# Danio rerio atp6v1ab – H(+)-transporting two-sector ATPase

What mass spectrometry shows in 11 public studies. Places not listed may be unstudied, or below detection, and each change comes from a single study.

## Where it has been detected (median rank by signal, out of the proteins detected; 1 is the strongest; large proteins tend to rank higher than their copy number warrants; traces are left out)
- larva | #160 of 6000 (1 study)
- PAC2 cells | #410 of 6400 (1 study)
- embryo | #600 of 3800 (3 studies, 400 to 1400)
- tectum and habenula | #270 of 720 (1 study)
- telencephalon | #310 of 700 (1 study)
- medulla oblongata | #290 of 580 (1 study)
- testis | #720 of 1100 (1 study)
- eye | #1300 of 2700 (1 study)
- endothelial cells | #1100 of 2000 (1 study)
- liver | #2100 of 5200 (1 study)
- larval trunk | #2500 of 5700 (1 study)

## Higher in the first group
- whole eyes of adult zebrafish | bbs1 knockout vs wild type | 2.2× (n=4)